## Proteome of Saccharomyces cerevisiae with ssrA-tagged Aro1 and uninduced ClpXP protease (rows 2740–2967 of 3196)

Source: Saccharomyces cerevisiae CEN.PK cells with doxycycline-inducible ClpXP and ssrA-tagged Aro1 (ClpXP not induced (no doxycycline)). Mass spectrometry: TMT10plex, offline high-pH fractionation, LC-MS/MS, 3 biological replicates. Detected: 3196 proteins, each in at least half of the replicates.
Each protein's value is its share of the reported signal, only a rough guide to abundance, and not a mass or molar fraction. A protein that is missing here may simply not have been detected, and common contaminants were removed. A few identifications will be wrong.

| rank | symbol | accession | name | abundance (ppm) | found in |
| --- | --- | --- | --- | --- | --- |
| 2740 | AVT4 | P50944 | Vacuolar amino acid transporter 4 | 30 | 3/3 |
| 2741 | CAF120 | P53836 | CCR4-NOT transcriptional complex subunit CAF120 | 30 | 3/3 |
| 2742 | ARO80 | Q04052 | Transcriptional activator ARO80 | 30 | 3/3 |
| 2743 | EXG2 | P52911 | Glucan 1,3-beta-glucosidase 2 | 29 | 3/3 |
| 2744 | VRG4 | P40107 | GDP-mannose transporter 1 | 29 | 2/3 |
| 2745 | HDA3 | Q06623 | HDA1 complex subunit 3 | 29 | 3/3 |
| 2746 | ECM38 | Q05902 | Glutathione hydrolase proenzyme | 29 | 3/3 |
| 2747 | TMN2 | Q04562 | Transmembrane 9 superfamily member 2 | 29 | 3/3 |
| 2748 | ILM1 | P47155 | Protein ILM1 | 29 | 3/3 |
| 2749 | AGP1 | P25376 | General amino acid permease AGP1 | 29 | 3/3 |
| 2750 | SPT10 | P35208 | Protein SPT10 | 29 | 3/3 |
| 2751 | ILV1 | P00927 | Threonine dehydratase, mitochondrial | 29 | 3/3 |
| 2752 | CTF19 | Q02732 | Inner kinetochore subunit CTF19 | 29 | 2/3 |
| 2753 | VPS64 | Q03944 | Vacuolar protein sorting-associated protein 64 | 29 | 3/3 |
| 2754 | RRG9 | P40156 | Required for respiratory growth protein 9, mitochondrial | 29 | 3/3 |
| 2755 | PTR3 | P43606 | SPS-sensor component PTR3 | 29 | 3/3 |
| 2756 | MDV1 | P47025 | Mitochondrial division protein 1 | 29 | 3/3 |
| 2757 | RSR1 | P13856 | Ras-related protein RSR1 | 29 | 3/3 |
| 2758 | YHR078W | P38799 | Uncharacterized protein YHR078W | 29 | 3/3 |
| 2759 | SUR1 | P33300 | Mannosyl phosphorylinositol ceramide synthase SUR1 | 29 | 3/3 |
| 2760 | ATG2 | P53855 | Autophagy-related protein 2 | 29 | 3/3 |
| 2761 | DCS2 | Q12123 | Inactive diphosphatase DCS2 | 29 | 2/3 |
| 2762 | ADI1 | Q03677 | Acireductone dioxygenase | 29 | 3/3 |
| 2763 | YMR155W | Q03795 | Uncharacterized membrane protein YMR155W | 29 | 3/3 |
| 2764 | KCH1 | P47114 | Low affinity K(+) transporter 1 | 29 | 3/3 |
| 2765 | MDG1 | P53885 | Signal transduction protein MDG1 | 29 | 3/3 |
| 2766 | PPM1 | Q04081 | Leucine carboxyl methyltransferase 1 | 29 | 3/3 |
| 2767 | UNG1 | P12887 | Uracil-DNA glycosylase | 29 | 2/3 |
| 2768 | TIM13 | P53299 | Mitochondrial import inner membrane translocase subunit TIM13 | 29 | 3/3 |
| 2769 | HUL5 | P53119 | E3 ubiquitin-protein ligase HUL5 | 29 | 2/3 |
| 2770 | ERG2 | P32352 | C-8 sterol isomerase ERG2 | 29 | 3/3 |
| 2771 | NUR1 | Q12066 | Nuclear rim protein 1 | 29 | 2/3 |
| 2772 | SEC9 | P40357 | Protein transport protein SEC9 | 28 | 2/3 |
| 2773 | UBP7 | P40453 | Ubiquitin carboxyl-terminal hydrolase 7 | 28 | 3/3 |
| 2774 | SKP1 | P52286 | Suppressor of kinetochore protein 1 | 28 | 3/3 |
| 2775 | YJR039W | P47107 | Uncharacterized protein YJR039W | 28 | 3/3 |
| 2776 | MEP2 | P41948 | Ammonium transporter MEP2 | 28 | 2/3 |
| 2777 | PAF1 | P38351 | RNA polymerase II-associated protein 1 | 28 | 2/3 |
| 2778 | YKL075C | P36083 | Uncharacterized protein YKL075C | 28 | 3/3 |
| 2779 | TFB6 | Q08816 | General transcription and DNA repair factor IIH subunit TFB6 | 28 | 3/3 |
| 2780 | SIR4 | P11978 | Regulatory protein SIR4 | 28 | 2/3 |
| 2781 | CPD1 | P53314 | 2',3'-cyclic-nucleotide 3'-phosphodiesterase | 28 | 3/3 |
| 2782 | NRD1 | P53617 | Protein NRD1 | 28 | 3/3 |
| 2783 | HER1 | Q12276 | HMG2-induced ER-remodeling protein 1 | 28 | 3/3 |
| 2784 | PTC4 | P38089 | Protein phosphatase 2C homolog 4 | 28 | 3/3 |
| 2785 | TAF11 | Q04226 | Transcription initiation factor TFIID subunit 11 | 28 | 3/3 |
| 2786 | COG2 | P53271 | Conserved oligomeric Golgi complex subunit 2 | 28 | 2/3 |
| 2787 | YIR035C | P40579 | Uncharacterized oxidoreductase YIR035C | 28 | 2/3 |
| 2788 | RNH202 | Q05635 | Ribonuclease H2 subunit B | 28 | 2/3 |
| 2789 | YDR239C | Q03780 | Uncharacterized protein YDR239C | 28 | 3/3 |
| 2790 | FMP25 | Q08023 | Protein FMP25, mitochondrial | 28 | 3/3 |
| 2791 | CSS1 | P40442 | Secreted protein CSS1 | 27 | 3/3 |
| 2792 | DGK1 | Q12382 | CTP-dependent diacylglycerol kinase 1 | 27 | 3/3 |
| 2793 | GYP5 | Q12344 | GTPase-activating protein GYP5 | 27 | 3/3 |
| 2794 | NCS6 | P53088 | Cytoplasmic tRNA 2-thiolation protein 1 | 27 | 3/3 |
| 2795 | TRI1 | Q05024 | Protein TRI1 | 27 | 3/3 |
| 2796 | RAD1 | P06777 | DNA repair protein RAD1 | 27 | 3/3 |
| 2797 | EKI1 | Q03764 | Ethanolamine kinase | 27 | 3/3 |
| 2798 | FMO1 | P38866 | Thiol-specific monooxygenase | 27 | 2/3 |
| 2799 | MET4 | P32389 | Transcriptional activator of sulfur metabolism MET4 | 27 | 3/3 |
| 2800 | YBR230W-A | Q3E762 | Uncharacterized protein YBR230W-A | 27 | 2/3 |
| 2801 | UBP14 | P38237 | Ubiquitin carboxyl-terminal hydrolase 14 | 27 | 2/3 |
| 2802 | ATF2 | P53296 | Alcohol O-acetyltransferase 2 | 27 | 3/3 |
| 2803 | FEN2 | P25621 | Pantothenate transporter FEN2 | 27 | 3/3 |
| 2804 | RPP2B | P02400 | Large ribosomal subunit protein P2B | 27 | 3/3 |
| 2805 | VPS71 | Q03433 | Vacuolar protein sorting-associated protein 71 | 27 | 3/3 |
| 2806 | YLR407W | Q06070 | Uncharacterized protein YLR407W | 27 | 3/3 |
| 2807 | SPP1 | Q03012 | COMPASS component SPP1 | 27 | 3/3 |
| 2808 | TRR2 | P38816 | Thioredoxin reductase 2, mitochondrial | 27 | 3/3 |
| 2809 | INN1 | P53901 | Ingression protein 1 | 27 | 2/3 |
| 2810 | SCO2 | P38072 | Protein SCO2, mitochondrial | 27 | 3/3 |
| 2811 | NPL4 | P33755 | Nuclear protein localization protein 4 | 27 | 3/3 |
| 2812 | SIW14 | P53965 | Inositol diphosphatase SIW14 | 27 | 3/3 |
| 2813 | HEM3 | P28789 | Porphobilinogen deaminase | 27 | 3/3 |
| 2814 | HFI1 | Q12060 | SAGA complex subunit HFI1 | 27 | 2/3 |
| 2815 | MSE1 | P48525 | Glutamate--tRNA ligase, mitochondrial | 27 | 3/3 |
| 2816 | SAP185 | P40856 | SIT4-associating protein SAP185 | 27 | 2/3 |
| 2817 | KTR4 | P38131 | Probable mannosyltransferase KTR4 | 27 | 2/3 |
| 2818 | SYF1 | Q04048 | Pre-mRNA-splicing factor SYF1 | 26 | 3/3 |
| 2819 | SOL4 | P53315 | 6-phosphogluconolactonase 4 | 26 | 3/3 |
| 2820 | RMI1 | Q02685 | RecQ-mediated genome instability protein 1 | 26 | 3/3 |
| 2821 | LIP2 | Q06005 | Octanoyltransferase, mitochondrial | 26 | 3/3 |
| 2822 | CDC15 | P27636 | Cell division control protein 15 | 26 | 3/3 |
| 2823 | AZF1 | P41696 | Transcription factor AZF1 | 26 | 3/3 |
| 2824 | KIP3 | P53086 | Kinesin-like protein KIP3 | 26 | 3/3 |
| 2825 | YDL183C | P48569 | Uncharacterized protein YDL183C | 26 | 3/3 |
| 2826 | SPP382 | Q06411 | Pre-mRNA-splicing factor SPP382 | 26 | 2/3 |
| 2827 | EUC1 | Q04461 | Transcription factor-like protein EUC1 | 26 | 3/3 |
| 2828 | YOR131C | Q12486 | Uncharacterized hydrolase YOR131C | 26 | 2/3 |
| 2829 | BST1 | P43571 | GPI inositol-deacylase | 26 | 3/3 |
| 2830 | GOR1 | P53839 | Glyoxylate reductase 1 | 26 | 3/3 |
| 2831 | PMU1 | P36069 | Probable phosphoglycerate mutase PMU1 | 26 | 3/3 |
| 2832 | PPA2 | P28239 | Inorganic pyrophosphatase, mitochondrial | 26 | 3/3 |
| 2833 | ALT2 | P52892 | Inactive alanine aminotransferase | 26 | 3/3 |
| 2834 | NUP84 | P52891 | Nucleoporin NUP84 | 26 | 2/3 |
| 2835 | YGL082W | P53155 | Uncharacterized protein YGL082W | 26 | 2/3 |
| 2836 | RIB5 | P38145 | Riboflavin synthase | 26 | 3/3 |
| 2837 | RRP43 | P25359 | Exosome complex component RRP43 | 26 | 3/3 |
| 2838 | YIL067C | P40514 | Uncharacterized protein YIL067C | 26 | 3/3 |
| 2839 | VPS53 | P47061 | Vacuolar protein sorting-associated protein 53 | 25 | 3/3 |
| 2840 | SRF1 | Q12516 | Regulator of phospholipase D SRF1 | 25 | 3/3 |
| 2841 | YEL1 | P34225 | Guanine-nucleotide exchange factor YEL1 | 25 | 2/3 |
| 2842 | PTI1 | P39927 | Protein PTI1 | 25 | 3/3 |
| 2843 | RUD3 | Q12234 | GRIP domain-containing protein RUD3 | 25 | 3/3 |
| 2844 | LSB6 | P42951 | Phosphatidylinositol 4-kinase LSB6 | 25 | 3/3 |
| 2845 | REP2 | P03872 | Partitioning protein REP2 | 25 | 3/3 |
| 2846 | BUD31 | P25337 | Pre-mRNA-splicing factor BUD31 | 25 | 2/3 |
| 2847 | APT1 | P49435 | Adenine phosphoribosyltransferase 1 | 25 | 3/3 |
| 2848 | MET28 | P40573 | Transcriptional activator of sulfur metabolism MET28 | 25 | 2/3 |
| 2849 | RFM1 | Q12192 | Repression factor of MSEs protein 1 | 25 | 3/3 |
| 2850 | YGR237C | P50089 | Uncharacterized protein YGR237C | 25 | 3/3 |
| 2851 | PRP22 | P24384 | Pre-mRNA-splicing factor ATP-dependent RNA helicase PRP22 | 25 | 3/3 |
| 2852 | ATG22 | P25568 | Autophagy-related protein 22 | 25 | 3/3 |
| 2853 | PCP1 | P53259 | Rhomboid protein 1, mitochondrial | 25 | 3/3 |
| 2854 | DCW1 | P36091 | Mannan endo-1,6-alpha-mannosidase DCW1 | 25 | 3/3 |
| 2855 | BUB2 | P26448 | Mitotic check point protein BUB2 | 25 | 3/3 |
| 2856 | BXI1 | P48558 | Bax inhibitor 1 | 25 | 3/3 |
| 2857 | CCL1 | P37366 | Cyclin CCL1 | 25 | 3/3 |
| 2858 | ART10 | P18634 | Arrestin-related trafficking adapter 10 | 25 | 3/3 |
| 2859 | FET4 | P40988 | Low-affinity Fe(2+) transport protein | 25 | 3/3 |
| 2860 | RPI1 | P23250 | Negative RAS protein regulator protein | 25 | 3/3 |
| 2861 | PKH2 | Q12236 | Serine/threonine-protein kinase PKH2 | 25 | 3/3 |
| 2862 | OCA6 | Q12454 | Putative tyrosine-protein phosphatase OCA6 | 25 | 2/3 |
| 2863 | ATG23 | Q06671 | Autophagy-related protein 23 | 24 | 2/3 |
| 2864 | MUD2 | P36084 | Splicing factor MUD2 | 24 | 3/3 |
| 2865 | SKI7 | Q08491 | Superkiller protein 7 | 24 | 3/3 |
| 2866 | GYP1 | Q08484 | GTPase-activating protein GYP1 | 24 | 2/3 |
| 2867 | MSC3 | Q05812 | Meiotic sister-chromatid recombination protein 3 | 24 | 2/3 |
| 2868 | VAC7 | P53950 | Vacuolar segregation protein 7 | 24 | 3/3 |
| 2869 | BMT2 | P38278 | 25S rRNA (adenine(2142)-N(1))-methyltransferase | 24 | 3/3 |
| 2870 | TTI2 | P47168 | TEL2-interacting protein 2 | 24 | 2/3 |
| 2871 | POL32 | P47110 | DNA polymerase delta subunit 3 | 24 | 3/3 |
| 2872 | TAD3 | Q9URQ3 | tRNA-specific adenosine deaminase subunit TAD3 | 24 | 2/3 |
| 2873 | YMR310C | Q04867 | Putative methyltransferase YMR310C | 24 | 2/3 |
| 2874 | TRX1 | P22217 | Thioredoxin-1 | 24 | 2/3 |
| 2875 | HMI1 | Q12039 | ATP-dependent DNA helicase HMI1, mitochondrial | 24 | 3/3 |
| 2876 | SWI5 | P08153 | Transcriptional factor SWI5 | 24 | 2/3 |
| 2877 | TOD6 | P34219 | Transcriptional regulatory protein TOD6 | 24 | 2/3 |
| 2878 | CUE3 | P53137 | RQC trigger complex subunit CUE3 | 24 | 2/3 |
| 2879 | UBC4 | P15731 | Ubiquitin-conjugating enzyme E2 4 | 24 | 2/3 |
| 2880 | YNR040W | P53736 | Uncharacterized protein YNR040W | 24 | 3/3 |
| 2881 | SNU13 | P39990 | 13 kDa ribonucleoprotein-associated protein | 24 | 3/3 |
| 2882 | MSR1 | P38714 | Arginine--tRNA ligase, mitochondrial | 24 | 2/3 |
| 2883 | YJR011C | P47086 | Uncharacterized protein YJR011C | 24 | 2/3 |
| 2884 | RRD2 | Q12461 | Serine/threonine-protein phosphatase 2A activator 2 | 23 | 3/3 |
| 2885 | TPT1 | Q12272 | tRNA 2'-phosphotransferase | 23 | 2/3 |
| 2886 | PRY2 | P36110 | Protein PRY2 | 23 | 3/3 |
| 2887 | RRP46 | P53256 | Exosome complex component RRP46 | 23 | 3/3 |
| 2888 | GPI11 | Q06636 | Glycosylphosphatidylinositol anchor biosynthesis protein 11 | 23 | 3/3 |
| 2889 | SEI1 | Q06058 | Seipin | 23 | 3/3 |
| 2890 | ALY1 | P36117 | Arrestin-related trafficking adapter 6 | 23 | 3/3 |
| 2891 | YPR169W-A | P0C5R7 | Putative uncharacterized protein YPR169W-A | 23 | 2/3 |
| 2892 | BOR1 | P53838 | Boron transporter 1 | 23 | 3/3 |
| 2893 | GEP3 | Q08622 | Genetic interactor of prohibitins 3, mitochondrial | 23 | 3/3 |
| 2894 | YMR253C | Q04835 | Uncharacterized membrane protein YMR253C | 23 | 2/3 |
| 2895 | NCB2 | Q92317 | Negative cofactor 2 complex subunit beta | 23 | 3/3 |
| 2896 | BNA7 | Q04066 | Kynurenine formamidase | 23 | 2/3 |
| 2897 | GAD1 | Q04792 | Glutamate decarboxylase | 23 | 2/3 |
| 2898 | SEN54 | Q02825 | tRNA-splicing endonuclease subunit SEN54 | 23 | 3/3 |
| 2899 | IRC24 | P40580 | Benzil reductase ((S)-benzoin forming) IRC24 | 23 | 3/3 |
| 2900 | SEC59 | P20048 | Dolichol kinase | 23 | 3/3 |
| 2901 | TLG1 | Q03322 | t-SNARE affecting a late Golgi compartment protein 1 | 23 | 3/3 |
| 2902 | PEX6 | P33760 | Peroxisomal ATPase PEX6 | 23 | 2/3 |
| 2903 | RPL9B | P51401 | Large ribosomal subunit protein uL6B | 23 | 3/3 |
| 2904 | MBA1 | P38300 | Inner membrane mitoribosome receptor MBA1, mitochondrial | 22 | 2/3 |
| 2905 | YGL108C | P53139 | Uncharacterized protein YGL108C | 22 | 3/3 |
| 2906 | YAT1 | P80235 | Putative mitochondrial carnitine O-acetyltransferase | 22 | 3/3 |
| 2907 | CCA1 | P21269 | CCA tRNA nucleotidyltransferase, mitochondrial | 22 | 2/3 |
| 2908 | TFA1 | P36100 | Transcription initiation factor IIE subunit alpha | 22 | 3/3 |
| 2909 | LCB5 | Q06147 | Sphingoid long chain base kinase 5 | 22 | 3/3 |
| 2910 | FRE4 | P53746 | Ferric reductase transmembrane component 4 | 22 | 3/3 |
| 2911 | GCR1 | P07261 | Glycolytic genes transcriptional activator GCR1 | 22 | 3/3 |
| 2912 | MSB4 | Q12317 | GTPase-activating protein MSB4 | 22 | 3/3 |
| 2913 | YKL033W-A | Q86ZR7 | Probable pseudouridine-5'-phosphatase YKL033W-A | 22 | 3/3 |
| 2914 | DOA4 | P32571 | Ubiquitin carboxyl-terminal hydrolase 4 | 22 | 3/3 |
| 2915 | TPN1 | P53099 | Vitamin B6 transporter TPN1 | 22 | 3/3 |
| 2916 | YPR022C | Q12139 | Zinc finger protein YPR022C | 22 | 3/3 |
| 2917 | MDS3 | P53094 | Negative regulator of sporulation MDS3 | 22 | 2/3 |
| 2918 | ARP6 | Q12509 | Actin-like protein ARP6 | 22 | 2/3 |
| 2919 | MTF2 | P10849 | Mitochondrial translation factor 2 | 22 | 2/3 |
| 2920 | PET54 | P10834 | Protein PET54 | 22 | 2/3 |
| 2921 | MIC12 | P38341 | MICOS complex subunit MIC12 | 22 | 2/3 |
| 2922 | UIP4 | Q08926 | ULP1-interacting protein 4 | 22 | 3/3 |
| 2923 | HRQ1 | Q05549 | ATP-dependent helicase HRQ1 | 22 | 3/3 |
| 2924 | SRO77 | P38163 | Lethal(2) giant larvae protein homolog SRO77 | 22 | 3/3 |
| 2925 | RIM8 | P53179 | pH-response regulator protein palF/RIM8 | 22 | 2/3 |
| 2926 | NTO1 | Q12311 | NuA3 HAT complex component NTO1 | 22 | 3/3 |
| 2927 | PET191 | Q02772 | Mitochondrial protein PET191 | 22 | 3/3 |
| 2928 | CBP4 | P37267 | Assembly factor CBP4 | 22 | 3/3 |
| 2929 | LCL3 | P53153 | Probable endonuclease LCL3 | 22 | 2/3 |
| 2930 | RMD1 | Q03441 | Sporulation protein RMD1 | 21 | 3/3 |
| 2931 | KEL1 | P38853 | Kelch repeat-containing protein 1 | 21 | 3/3 |
| 2932 | NKP1 | Q12493 | Inner kinetochore subunit NKP1 | 21 | 3/3 |
| 2933 | YBR287W | P38355 | Uncharacterized transporter YBR287W | 21 | 2/3 |
| 2934 | CMD1 | P06787 | Calmodulin | 21 | 2/3 |
| 2935 | CNA1 | P23287 | Serine/threonine-protein phosphatase 2B catalytic subunit A1 | 21 | 3/3 |
| 2936 | SYP1 | P25623 | Suppressor of yeast profilin deletion | 21 | 3/3 |
| 2937 | ORC5 | P50874 | Origin recognition complex subunit 5 | 21 | 2/3 |
| 2938 | AFI1 | Q99222 | ARF3-interacting protein 1 | 21 | 3/3 |
| 2939 | BSP1 | Q06604 | F-actin capping regulator BSP1 | 21 | 3/3 |
| 2940 | YOR389W | Q08912 | Uncharacterized protein YOR389W | 21 | 3/3 |
| 2941 | ARP2 | P32381 | Actin-related protein 2 | 21 | 3/3 |
| 2942 | FCY1 | Q12178 | Cytosine deaminase | 21 | 2/3 |
| 2943 | RGT2 | Q12300 | High glucose sensor RGT2 | 21 | 3/3 |
| 2944 | CBS2 | P14905 | Cytochrome B translational activator CBS2 | 21 | 3/3 |
| 2945 | GCN4 | P03069 | General control transcription factor GCN4 | 21 | 3/3 |
| 2946 | HUA2 | Q12134 | Protein HUA2 | 21 | 2/3 |
| 2947 | HRD1 | Q08109 | ERAD-associated E3 ubiquitin-protein ligase HRD1 | 20 | 3/3 |
| 2948 | MDM1 | Q01846 | Structural protein MDM1 | 20 | 3/3 |
| 2949 | ERV1 | P27882 | Mitochondrial FAD-linked sulfhydryl oxidase ERV1 | 20 | 2/3 |
| 2950 | YER152C | P10356 | Uncharacterized protein YER152C | 20 | 3/3 |
| 2951 | BCS1 | P32839 | Mitochondrial chaperone BCS1 | 20 | 2/3 |
| 2952 | TAT2 | P38967 | Tryptophan permease | 20 | 2/3 |
| 2953 | UPC2 | Q12151 | Sterol uptake control protein 2 | 20 | 2/3 |
| 2954 | RFS1 | P38234 | Protein RFS1 | 20 | 2/3 |
| 2955 | VTH1 | P40438 | VPS10 homolog 1 | 20 | 3/3 |
| 2956 | SAM4 | Q08985 | Homocysteine S-methyltransferase 2 | 20 | 3/3 |
| 2957 | SIR1 | P21691 | Regulatory protein SIR1 | 20 | 3/3 |
| 2958 | LAS21 | P40367 | GPI ethanolamine phosphate transferase 2 | 20 | 3/3 |
| 2959 | ERV25 | P54837 | Endoplasmic reticulum vesicle protein 25 | 20 | 3/3 |
| 2960 | STE5 | P32917 | Protein STE5 | 20 | 3/3 |
| 2961 | PST2 | Q12335 | Protoplast secreted protein 2 | 20 | 3/3 |
| 2962 | EXO70 | P19658 | Exocyst complex component EXO70 | 20 | 3/3 |
| 2963 | SDS23 | P53172 | Protein SDS23 | 20 | 2/3 |
| 2964 | YLL054C | Q12244 | Uncharacterized transcriptional regulatory protein YLL054C | 20 | 3/3 |
| 2965 | STE6 | P12866 | Alpha-factor-transporting ATPase | 20 | 3/3 |
| 2966 | YLR345W | Q06137 | Putative 6-phosphofructo-2-kinase/fructose-2,6-bisphosphatase YLR345W | 20 | 3/3 |
| 2967 | FRE5 | Q08908 | Ferric reductase transmembrane component 5 | 20 | 3/3 |